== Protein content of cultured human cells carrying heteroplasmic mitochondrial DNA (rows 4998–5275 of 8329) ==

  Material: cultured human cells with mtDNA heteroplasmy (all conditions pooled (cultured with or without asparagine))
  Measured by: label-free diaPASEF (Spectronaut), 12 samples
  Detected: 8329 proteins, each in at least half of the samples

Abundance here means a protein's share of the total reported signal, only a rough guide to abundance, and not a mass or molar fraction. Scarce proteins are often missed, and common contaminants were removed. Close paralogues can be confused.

rank	gene_name	accession	name	share (ppm)	seen_in
4998	TRIM13	O60858	E3 ubiquitin-protein ligase TRIM13	19	12/12
4999	FMNL2	Q96PY5	Formin-like protein 2	19	12/12
5000	KIF13A	Q9H1H9	Kinesin-like protein KIF13A	19	12/12
5001	PARP9	Q8IXQ6	Protein mono-ADP-ribosyltransferase PARP9	19	12/12
5002	PTPN13	Q12923	Tyrosine-protein phosphatase non-receptor type 13	19	12/12
5003	TADA1	Q96BN2	Transcriptional adapter 1	19	12/12
5004	AKAP13	Q12802	A-kinase anchor protein 13	19	12/12
5005	ARHGAP5	Q13017	Rho GTPase-activating protein 5	19	12/12
5006	STXBP5	Q5T5C0	Syntaxin-binding protein 5	19	12/12
5007	TMEM87B	Q96K49	Transmembrane protein 87B	19	12/12
5008	WRAP53	Q9BUR4	Telomerase Cajal body protein 1	19	12/12
5009	RABEP1	Q15276	Rab GTPase-binding effector protein 1	19	12/12
5010	ABCA2	Q9BZC7	ATP-binding cassette sub-family A member 2	19	12/12
5011	CCM2	Q9BSQ5	Cerebral cavernous malformations 2 protein	19	12/12
5012	SNX19	Q92543	Sorting nexin-19	19	12/12
5013	C6orf89	Q6UWU4	Bombesin receptor-activated protein C6orf89	19	12/12
5014	CEP164	Q9UPV0	Centrosomal protein of 164 kDa	19	11/12
5015	FEZ2	Q9UHY8	Fasciculation and elongation protein zeta-2	19	12/12
5016	C1orf174	Q8IYL3	UPF0688 protein C1orf174	19	12/12
5017	CCS	O14618	Copper chaperone for superoxide dismutase	19	12/12
5018	SGPP1	Q9BX95	Sphingosine-1-phosphate phosphatase 1	19	12/12
5019	TRAPPC9	Q96Q05	Trafficking protein particle complex subunit 9	19	12/12
5020	LCMT1	Q9UIC8	Leucine carboxyl methyltransferase 1	19	12/12
5021	PIPSL	A2A3N6	Putative PIP5K1A and PSMD4-like protein	19	9/12
5022	PNMA1	Q8ND90	Paraneoplastic antigen Ma1	19	12/12
5023	ZNF608	Q9ULD9	Zinc finger protein 608	19	12/12
5024	SPEG	Q15772	Striated muscle preferentially expressed protein kinase	19	12/12
5025	IRF3	Q14653	Interferon regulatory factor 3	19	12/12
5026	NCDN	Q9UBB6	Neurochondrin	19	12/12
5027	GGCT	O75223	Gamma-glutamylcyclotransferase	19	12/12
5028	C1GALT1C1	Q96EU7	C1GALT1-specific chaperone 1	19	12/12
5029	MRPL33	O75394	Large ribosomal subunit protein bL33m	19	12/12
5030	MBNL2	Q5VZF2	Muscleblind-like protein 2	19	12/12
5031	PIH1D1	Q9NWS0	PIH1 domain-containing protein 1	19	12/12
5032	DNPH1	O43598	5-hydroxymethyl-dUMP N-hydrolase	19	12/12
5033	SMAD2	Q15796	Mothers against decapentaplegic homolog 2	19	12/12
5034	XPO6	Q96QU8	Exportin-6	19	12/12
5035	UBN2	Q6ZU65	Ubinuclein-2	19	12/12
5036	NRP1	O14786	Neuropilin-1	19	12/12
5037	WBP2	Q969T9	WW domain-binding protein 2	19	12/12
5038	SURF6	O75683	Surfeit locus protein 6	19	12/12
5039	B3KY51	B3KY51	cDNA FLJ46863 fis, clone UTERU3011558	19	12/12
5040	UBE2V2	Q15819	Ubiquitin-conjugating enzyme E2 variant 2	19	12/12
5041	MED21	Q13503	Mediator of RNA polymerase II transcription subunit 21	19	12/12
5042	TP53RK	Q96S44	EKC/KEOPS complex subunit TP53RK	19	12/12
5043	TULP3	O75386	Tubby-related protein 3	19	12/12
5044	ECM1	Q16610	Extracellular matrix protein 1	19	12/12
5045	JAG1	P78504	Protein jagged-1	19	12/12
5046	SLC30A6	Q6NXT4	Zinc transporter 6	19	12/12
5047	GNAO1	P09471	Guanine nucleotide-binding protein G(o) subunit alpha	19	12/12
5048	UBE2Q1	Q7Z7E8	Ubiquitin-conjugating enzyme E2 Q1	18	12/12
5049	KCTD10	Q9H3F6	BTB/POZ domain-containing adapter for CUL3-mediated RhoA degradation protein 3	18	12/12
5050	B3GALT6	Q96L58	Beta-1,3-galactosyltransferase 6	18	12/12
5051	MRPS16	Q9Y3D3	Small ribosomal subunit protein bS16m	18	12/12
5052	TSPAN15	O95858	Tetraspanin-15	18	12/12
5053	GCAT	O75600	2-amino-3-ketobutyrate coenzyme A ligase, mitochondrial	18	12/12
5054	NRDC	O43847	Nardilysin	18	12/12
5055	USF2	Q15853	Upstream stimulatory factor 2	18	12/12
5056	MTMR14	Q8NCE2	Phosphatidylinositol-3,5-bisphosphate 3-phosphatase MTMR14	18	12/12
5057	MOCS2	O96007	Molybdopterin synthase catalytic subunit	18	11/12
5058	PRPSAP2	O60256	Phosphoribosyl pyrophosphate synthase-associated protein 2	18	12/12
5059	EDC3	Q96F86	Enhancer of mRNA-decapping protein 3	18	12/12
5060	B4DIB4	B4DIB4	cDNA FLJ57113, highly similar to N-acetylgalactosaminyltransferase 7	18	12/12
5061	RAB2B	Q8WUD1	Ras-related protein Rab-2B	18	12/12
5062	THADA	Q6YHU6	tRNA (32-2'-O)-methyltransferase regulator THADA	18	12/12
5063	SLC25A32	Q9H2D1	Solute carrier family 25 member 32	18	12/12
5064	NEDD9	Q14511	Enhancer of filamentation 1	18	12/12
5065	BLTP2	Q14667	Bridge-like lipid transfer protein family member 2	18	12/12
5066	CAMSAP1	Q5T5Y3	Calmodulin-regulated spectrin-associated protein 1	18	12/12
5067	ZC3HAV1L	Q96H79	Zinc finger CCCH-type antiviral protein 1-like	18	12/12
5068	MTCL1	Q9Y4B5	Microtubule cross-linking factor 1	18	12/12
5069	ANK3	Q12955	Ankyrin-3	18	12/12
5070	DOCK9	Q9BZ29	Dedicator of cytokinesis protein 9	18	12/12
5071	CENPX	A8MT69	Centromere protein X	18	12/12
5072	BAIAP2L1	Q9UHR4	BAR/IMD domain-containing adapter protein 2-like 1	18	12/12
5073	EEPD1	Q7L9B9	Endonuclease/exonuclease/phosphatase family domain-containing protein 1	18	12/12
5074	RABGEF1	Q9UJ41	Rab5 GDP/GTP exchange factor	18	12/12
5075	MFSD3	Q96ES6	Major facilitator superfamily domain-containing protein 3	18	10/12
5076	DENND2A	Q9ULE3	DENN domain-containing protein 2A	18	12/12
5077	SMG8	Q8ND04	Nonsense-mediated mRNA decay factor SMG8	18	12/12
5078	TANGO6	Q9C0B7	Transport and Golgi organization protein 6 homolog	18	12/12
5079	RBMXL1	Q96E39	RNA binding motif protein, X-linked-like-1	18	12/12
5080	FRMD5	Q7Z6J6	FERM domain-containing protein 5	18	12/12
5081	SLC15A4	Q8N697	Solute carrier family 15 member 4	18	12/12
5082	TYMS	P04818	Thymidylate synthase	18	12/12
5083	FLYWCH2	Q96CP2	FLYWCH family member 2	18	11/12
5084	RPUSD4	Q96CM3	Pseudouridylate synthase RPUSD4, mitochondrial	18	12/12
5085	AACS	Q86V21	Acetoacetyl-CoA synthetase	18	12/12
5086	HMGN5	P82970	High mobility group nucleosome-binding domain-containing protein 5	18	12/12
5087	LIN54	Q6MZP7	Protein lin-54 homolog	18	12/12
5088	HOMER2	Q9NSB8	Homer protein homolog 2	18	12/12
5089	DAAM2	Q86T65	Disheveled-associated activator of morphogenesis 2	18	12/12
5090	SDF2	Q99470	Stromal cell-derived factor 2	18	12/12
5091	ELF1	P32519	ETS-related transcription factor Elf-1	18	12/12
5092	HIF1A	Q16665	Hypoxia-inducible factor 1-alpha	18	12/12
5093	SELENOK	Q9Y6D0	Selenoprotein K	18	12/12
5094	FTSJ1	Q9UET6	tRNA (cytidine(32)/guanosine(34)-2'-O)-methyltransferase	18	12/12
5095	SIPA1L1	O43166	Signal-induced proliferation-associated 1-like protein 1	18	12/12
5096	HECTD3	Q5T447	E3 ubiquitin-protein ligase HECTD3	18	12/12
5097	BRCC3	P46736	Lys-63-specific deubiquitinase BRCC36	18	12/12
5098	PBX1	P40424	Pre-B-cell leukemia transcription factor 1	18	12/12
5099	GNE	Q9Y223	Bifunctional UDP-N-acetylglucosamine 2-epimerase/N-acetylmannosamine kinase	18	12/12
5100	SCLY	Q96I15	Selenocysteine lyase	18	12/12
5101	TP53I11	O14683	Tumor protein p53-inducible protein 11	18	12/12
5102	COA1	Q9GZY4	Cytochrome c oxidase assembly factor 1 homolog	18	12/12
5103	SP2	Q02086	Transcription factor Sp2	18	12/12
5104	PFKFB3	Q16875	6-phosphofructo-2-kinase/fructose-2,6-bisphosphatase 3	18	12/12
5105	KDM4A	O75164	Lysine-specific demethylase 4A	18	12/12
5106	HINT1	P49773	Adenosine 5'-monophosphoramidase HINT1	18	12/12
5107	DAPK1	P53355	Death-associated protein kinase 1	18	12/12
5108	TMEM63B	Q5T3F8	Mechanosensitive cation channel TMEM63B	18	12/12
5109	SYVN1	Q86TM6	E3 ubiquitin-protein ligase synoviolin	18	12/12
5110	PPP1R2	P41236	Protein phosphatase inhibitor 2	18	12/12
5111	PI4K2B	Q8TCG2	Phosphatidylinositol 4-kinase type 2-beta	18	12/12
5112	TCAF1	Q9Y4C2	TRPM8 channel-associated factor 1	18	12/12
5113	BCL11A	Q9H165	BCL11 transcription factor A	18	10/12
5114	BMPR2	Q13873	Bone morphogenetic protein receptor type-2	18	12/12
5115	GALNT16	Q8N428	Polypeptide N-acetylgalactosaminyltransferase 16	18	12/12
5116	TADA2B	Q86TJ2	Transcriptional adapter 2-beta	18	12/12
5117	KIF1B	O60333	Kinesin-like protein KIF1B	18	12/12
5118	DHFR	P00374	Dihydrofolate reductase	18	12/12
5119	PLCD1	P51178	1-phosphatidylinositol 4,5-bisphosphate phosphodiesterase delta-1	18	12/12
5120	B7Z854	B7Z854	cDNA FLJ61649, highly similar to Homo sapiens estrogen receptor binding protein (ERBP), mRNA	18	12/12
5121	TYK2	P29597	Non-receptor tyrosine-protein kinase TYK2	18	12/12
5122	B4DX42	B4DX42	Splicing factor 1	18	12/12
5123	FANCD2	Q9BXW9	Fanconi anemia group D2 protein	18	12/12
5124	TMPPE	Q6ZT21	Transmembrane protein with metallophosphoesterase domain	18	12/12
5125	KAT8	Q9H7Z6	Histone acetyltransferase KAT8	18	12/12
5126	PPP1R21	Q6ZMI0	Protein phosphatase 1 regulatory subunit 21	18	12/12
5127	METTL9	Q9H1A3	Protein-L-histidine N-pros-methyltransferase	18	12/12
5128	ARRDC1	Q8N5I2	Arrestin domain-containing protein 1	18	12/12
5129	NDUFAF5	Q5TEU4	Arginine-hydroxylase NDUFAF5, mitochondrial	18	12/12
5130	MSRB3	Q8IXL7	Methionine-R-sulfoxide reductase B3	18	12/12
5131	RANBP6	O60518	Ran-binding protein 6	18	12/12
5132	RIC1	Q4ADV7	Guanine nucleotide exchange factor subunit RIC1	18	12/12
5133	KANK1	Q14678	KN motif and ankyrin repeat domain-containing protein 1	18	12/12
5134	FAM169A	Q9Y6X4	Soluble lamin-associated protein of 75 kDa	18	12/12
5135	NEDD8-MDP1	E9PL57	NEDD8-MDP1 readthrough	18	12/12
5136	SIPA1	Q96FS4	Signal-induced proliferation-associated protein 1	18	12/12
5137	SLC6A6	P31641	Sodium- and chloride-dependent taurine transporter	18	12/12
5138	TMEM59	Q9BXS4	Transmembrane protein 59	18	12/12
5139	TTPAL	Q9BTX7	Alpha-tocopherol transfer protein-like	18	12/12
5140	GPX4	P36969	Phospholipid hydroperoxide glutathione peroxidase GPX4	18	12/12
5141	MED9	Q9NWA0	Mediator of RNA polymerase II transcription subunit 9	18	12/12
5142	B4DMM2	B4DMM2	cDNA FLJ52566, highly similar to Polymerase delta-interacting protein 3	18	12/12
5143	USP8	P40818	Ubiquitin carboxyl-terminal hydrolase 8	18	12/12
5144	ARSB	P15848	Arylsulfatase B	18	12/12
5145	BRD7	Q9NPI1	Bromodomain-containing protein 7	18	12/12
5146	SERPINF1	P36955	Pigment epithelium-derived factor	18	12/12
5147	MAN1B1	Q9UKM7	Endoplasmic reticulum mannosyl-oligosaccharide 1,2-alpha-mannosidase	18	12/12
5148	MICA	Q29983	MHC class I polypeptide-related sequence A	18	12/12
5149	TTC7B	Q86TV6	Tetratricopeptide repeat protein 7B	18	12/12
5150	ZHX2	Q9Y6X8	Zinc fingers and homeoboxes protein 2	18	12/12
5151	TDG	Q13569	G/T mismatch-specific thymine DNA glycosylase	18	12/12
5152	PNISR	Q8TF01	Arginine/serine-rich protein PNISR	18	12/12
5153	Q6LC01	Q6LC01	Tubulin beta chain	18	12/12
5154	CYSRT1	A8MQ03	Cysteine-rich tail protein 1	18	12/12
5155	ACOT2	P49753	Acyl-coenzyme A thioesterase 2, mitochondrial	18	12/12
5156	COL1A2	P08123	Collagen alpha-2(I) chain	18	12/12
5157	ATP5MJ	P56378	ATP synthase F(0) complex subunit j, mitochondrial	18	12/12
5158	HAUS8	Q9BT25	HAUS augmin-like complex subunit 8	18	12/12
5159	CCDC28A	Q8IWP9	Coiled-coil domain-containing protein 28A	18	12/12
5160	MEIS1	O00470	Homeobox protein Meis1	18	12/12
5161	F13A1	P00488	Coagulation factor XIII A chain	18	12/12
5162	ERCC5	P28715	DNA excision repair protein ERCC-5	18	12/12
5163	PNPLA2	Q96AD5	Patatin-like phospholipase domain-containing protein 2	18	12/12
5164	FKBP7	Q9Y680	Peptidyl-prolyl cis-trans isomerase FKBP7	18	12/12
5165	PPIP5K2	A0A8V8TMN4	Inositol hexakisphosphate and diphosphoinositol-pentakisphosphate kinase	18	12/12
5166	PPM1B	O75688	Protein phosphatase 1B	18	12/12
5167	PHF20L1	A0A0A0MQS0	PHD finger protein 20-like protein 1	18	12/12
5168	NKAPD1	Q6ZUT1	Uncharacterized protein NKAPD1	18	12/12
5169	MRAS	O14807	Ras-related protein M-Ras	18	12/12
5170	OPLAH	O14841	5-oxoprolinase	18	12/12
5171	LTV1	Q96GA3	Protein LTV1 homolog	18	12/12
5172	VARS2	A0A140T8Y0	valine--tRNA ligase	18	12/12
5173	FAM171A1	Q5VUB5	Protein FAM171A1	18	12/12
5174	DPCD	Q9BVM2	Protein DPCD	18	12/12
5175	TMA7B/TMA7	A0A024R1R8	Translation machinery-associated protein 7B	18	12/12
5176	SLC25A36	Q96CQ1	Solute carrier family 25 member 36	18	12/12
5177	A0A494BZU5	A0A494BZU5	Interferon receptor 1 isoform 4	18	12/12
5178	PRR11	Q96HE9	Proline-rich protein 11	18	12/12
5179	CAMK1	Q14012	Calcium/calmodulin-dependent protein kinase type 1	18	12/12
5180	DHTKD1	Q96HY7	2-oxoadipate dehydrogenase complex component E1	18	12/12
5181	NKTR	P30414	NK-tumor recognition protein	18	12/12
5182	SCRN3	Q0VDG4	Secernin-3	18	12/12
5183	CEP55	Q53EZ4	Centrosomal protein of 55 kDa	18	12/12
5184	ALG11	Q2TAA5	GDP-Man:Man(3)GlcNAc(2)-PP-Dol alpha-1,2-mannosyltransferase	18	12/12
5185	ARFGEF3	Q5TH69	Brefeldin A-inhibited guanine nucleotide-exchange protein 3	18	12/12
5186	MRPS18C	Q9Y3D5	Small ribosomal subunit protein bS18m	18	11/12
5187	ZC3H12C	Q9C0D7	Probable ribonuclease ZC3H12C	18	12/12
5188	ABTB2	Q8N961	Ankyrin repeat and BTB/POZ domain-containing protein 2	18	12/12
5189	CAPN7	Q9Y6W3	Calpain-7	18	12/12
5190	KANSL3	Q9P2N6	KAT8 regulatory NSL complex subunit 3	18	12/12
5191	CNOT6	Q9ULM6	CCR4-NOT transcription complex subunit 6	18	11/12
5192	FBXO38	Q6PIJ6	F-box only protein 38	18	12/12
5193	PDF	Q9HBH1	Peptide deformylase, mitochondrial	18	12/12
5194	AAMP	Q13685	Angio-associated migratory cell protein	17	12/12
5195	QPCTL	Q9NXS2	Glutaminyl-peptide cyclotransferase-like protein	17	12/12
5196	TSPAN14	Q8NG11	Tetraspanin-14	17	12/12
5197	BECN1	Q14457	Beclin-1	17	12/12
5198	OCRL	Q01968	Inositol polyphosphate 5-phosphatase OCRL	17	12/12
5199	RNF2	Q99496	E3 ubiquitin-protein ligase RING2	17	12/12
5200	MKRN1	Q9UHC7	E3 ubiquitin-protein ligase makorin-1	17	12/12
5201	IFT140	Q96RY7	Intraflagellar transport protein 140 homolog	17	12/12
5202	ABT1	Q9ULW3	Activator of basal transcription 1	17	12/12
5203	THTPA	Q9BU02	Thiamine-triphosphatase	17	12/12
5204	TACC2	O95359	Transforming acidic coiled-coil-containing protein 2	17	12/12
5205	ICMT	O60725	Protein-S-isoprenylcysteine O-methyltransferase	17	12/12
5206	PEX19	P40855	Peroxisomal biogenesis factor 19	17	12/12
5207	KCTD5	Q9NXV2	BTB/POZ domain-containing protein KCTD5	17	12/12
5208	ALG8	A0A7P0T837	Alpha-1,3-glucosyltransferase	17	12/12
5209	SLC30A7	Q8NEW0	Zinc transporter 7	17	12/12
5210	PIGN	A0A1W2PNH8	GPI ethanolamine phosphate transferase 1	17	12/12
5211	ZMYM1	Q5SVZ6	Zinc finger MYM-type protein 1	17	12/12
5212	HPF1	Q9NWY4	Histone PARylation factor 1	17	12/12
5213	COMMD7	Q86VX2	COMM domain-containing protein 7	17	12/12
5214	UNC13D	Q70J99	Protein unc-13 homolog D	17	12/12
5215	SELENOM	Q8WWX9	Selenoprotein M	17	12/12
5216	KDELR3	O43731	ER lumen protein-retaining receptor 3	17	12/12
5217	TJAP1	Q5JTD0	Tight junction-associated protein 1	17	12/12
5218	MUS81	Q96NY9	Structure-specific endonuclease subunit MUS81	17	12/12
5219	PDPK1	O15530	3-phosphoinositide-dependent protein kinase 1	17	12/12
5220	CBX4	O00257	E3 SUMO-protein ligase CBX4	17	12/12
5221	POLR3H	Q9Y535	DNA-directed RNA polymerase III subunit RPC8	17	12/12
5222	AFG2A	Q8NB90	ATPase family gene 2 protein homolog A	17	12/12
5223	POP5	Q969H6	Ribonuclease P/MRP protein subunit POP5	17	12/12
5224	BIRC2	E9PMH5	Baculoviral IAP repeat containing 2	17	12/12
5225	BACE2	Q9Y5Z0	Beta-secretase 2	17	12/12
5226	ERI3	O43414	ERI1 exoribonuclease 3	17	12/12
5227	ZKSCAN1	P17029	Zinc finger protein with KRAB and SCAN domains 1	17	12/12
5228	BCAP29	Q9UHQ4	B-cell receptor-associated protein 29	17	12/12
5229	BRPF1	P55201	Peregrin	17	12/12
5230	CHMP2A	O43633	Charged multivesicular body protein 2a	17	12/12
5231	FAM111A	Q96PZ2	Serine protease FAM111A	17	12/12
5232	STK11IP	Q8N1F8	Serine/threonine-protein kinase 11-interacting protein	17	12/12
5233	NFRKB	Q6P4R8	Nuclear factor related to kappa-B-binding protein	17	12/12
5234	ITPRIPL2	Q3MIP1	Inositol 1,4,5-trisphosphate receptor-interacting protein-like 2	17	12/12
5235	ORMDL3	Q8N138	ORM1-like protein 3	17	12/12
5236	CENPF	P49454	Centromere protein F	17	12/12
5237	SYNE3	Q6ZMZ3	Nesprin-3	17	12/12
5238	DIXDC1	Q155Q3	Dixin	17	12/12
5239	MED25	Q71SY5	Mediator of RNA polymerase II transcription subunit 25	17	12/12
5240	MAEA	Q7L5Y9	E3 ubiquitin-protein transferase MAEA	17	12/12
5241	MRS2	Q9HD23	Magnesium transporter MRS2 homolog, mitochondrial	17	12/12
5242	ACP6	Q9NPH0	Lysophosphatidic acid phosphatase type 6	17	12/12
5243	POLR1D	P0DPB6	DNA-directed RNA polymerases I and III subunit RPAC2	17	12/12
5244	SNX24	Q9Y343	Sorting nexin-24	17	12/12
5245	DNAJC5	Q9H3Z4	DnaJ homolog subfamily C member 5	17	12/12
5246	OSBPL5	Q9H0X9	Oxysterol-binding protein-related protein 5	17	12/12
5247	LURAP1L	Q8IV03	Leucine rich adaptor protein 1-like	17	11/12
5248	CRYBG3	Q68DQ2	Very large A-kinase anchor protein	17	12/12
5249	CENPK	Q9BS16	Centromere protein K	17	12/12
5250	PARP16	Q8N5Y8	Protein mono-ADP-ribosyltransferase PARP16	17	12/12
5251	DGKE	P52429	Diacylglycerol kinase epsilon	17	12/12
5252	TAF2	Q6P1X5	Transcription initiation factor TFIID subunit 2	17	12/12
5253	NCOA6	Q14686	Nuclear receptor coactivator 6	17	12/12
5254	NFKB2	Q00653	Nuclear factor NF-kappa-B p100 subunit	17	12/12
5255	B4GAT1	O43505	Beta-1,4-glucuronyltransferase 1	17	12/12
5256	DENND4C	Q5VZ89	DENN domain-containing protein 4C	17	12/12
5257	FGD4	F8VWL3	FYVE, RhoGEF and PH domain containing 4	17	12/12
5258	NRAS	P01111	GTPase NRas	17	12/12
5259	PI4KB	A0A0B4J1S8	Phosphatidylinositol 4-kinase beta	17	12/12
5260	OPHN1	O60890	Oligophrenin-1	17	12/12
5261	UEVLD	Q8IX04	Ubiquitin-conjugating enzyme E2 variant 3	17	12/12
5262	DDI2	Q5TDH0	Protein DDI1 homolog 2	17	12/12
5263	POC5	Q8NA72	Centrosomal protein POC5	17	12/12
5264	GEMIN7	Q9H840	Gem-associated protein 7	17	12/12
5265	SPICE1	Q8N0Z3	Spindle and centriole-associated protein 1	17	12/12
5266	NISCH	Q9Y2I1	Nischarin	17	12/12
5267	NOP10	Q9NPE3	H/ACA ribonucleoprotein complex subunit 3	17	12/12
5268	TAB2	Q9NYJ8	TGF-beta-activated kinase 1 and MAP3K7-binding protein 2	17	12/12
5269	HLCS	P50747	Biotin--protein ligase	17	12/12
5270	Q86X69	Q86X69	Paraoxonase	17	12/12
5271	SLC35G2	Q8TBE7	Solute carrier family 35 member G2	17	11/12
5272	INTS10	Q9NVR2	Integrator complex subunit 10	17	12/12
5273	TMUB2	Q71RG4	Transmembrane and ubiquitin-like domain-containing protein 2	17	12/12
5274	RBM23	Q86U06	Probable RNA-binding protein 23	17	12/12
5275	ZNF787	Q6DD87	Zinc finger protein 787	17	12/12